At4g30220 (Probable small nuclear ribonucleoprotein F), Arabidopsis thaliana

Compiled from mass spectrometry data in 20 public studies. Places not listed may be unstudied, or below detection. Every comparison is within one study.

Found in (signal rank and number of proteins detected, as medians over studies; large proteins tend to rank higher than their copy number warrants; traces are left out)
- cultured cells	no. 700 of 4700 (2 studies, 310 to 1100)
- rosette	no. 1400 of 4600 (2 studies, 1300 to 1400)
- whole plant	no. 1900 of 4600 (2 studies, 1300 to 2500)
- seedling	no. 1800 of 3500 (6 studies, 1100 to 2600)
- root	no. 2300 of 5500 (2 studies, 1900 to 2700)
- seed	no. 3800 of 7800 (1 study)

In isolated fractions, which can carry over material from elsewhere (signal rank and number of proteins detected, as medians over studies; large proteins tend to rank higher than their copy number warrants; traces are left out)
- cell suspension culture, soluble fraction	no. 570 of 6000 (1 study)

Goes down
- var1-1 mutant vs wild type, under cold stress at 12 °C — whole Arabidopsis thaliana plants — 1.7-fold (n=3)
- carbon starvation vs control with carbon — Arabidopsis thaliana Col-0 plants — 3.3-fold (n=4)
- carbon starvation vs control with carbon, in atg5 knockout — Arabidopsis thaliana plants — 2.6-fold (n=4)
- carbon starvation vs control with carbon, in atg7 knockout — Arabidopsis thaliana plants — 2.1-fold (n=4)
- carbon starvation vs control with carbon, in atg8 nine-gene mutant — Arabidopsis thaliana plants — 2-fold (n=4)

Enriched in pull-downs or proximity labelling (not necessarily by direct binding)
- SPL-GFP anti-GFP pull-down vs input — anti-GFP pull-downs from nuclear extracts of induced inflorescences of Arabidopsis thaliana pSPL:SPL-GFP pAP1:AP1-GR ap1 cal plants at 9 days after induction vs nuclear extracts of induced inflorescences of Arabidopsis thaliana pSPL:SPL-GFP pAP1:AP1-GR ap1 cal plants at 9 days after induction — 3.9-fold (n=4)
- VRN1-FLAG line #24 IP vs IP in wild type without the transgene — anti-FLAG immunoprecipitates from crosslinked nuclei of Arabidopsis thaliana seedlings — 3.1-fold (n=2)
- ACINUS-TurboID vs TurboID-YFP control — streptavidin pull-downs from 10-day-old Arabidopsis thaliana seedlings — quantified only in ACINUS-TurboID (n=3)
- SR45-TurboID vs TurboID-YFP control — streptavidin pull-downs from 10-day-old Arabidopsis thaliana seedlings — quantified only in SR45-TurboID (n=3)
- ACINUS-VENUS-TurboID pull-down vs YFP-TurboID control pull-down — anti-GFP pull-downs from nucleus-enriched extracts of 10-day-old Arabidopsis thaliana seedlings — quantified only in ACINUS bait (n=3)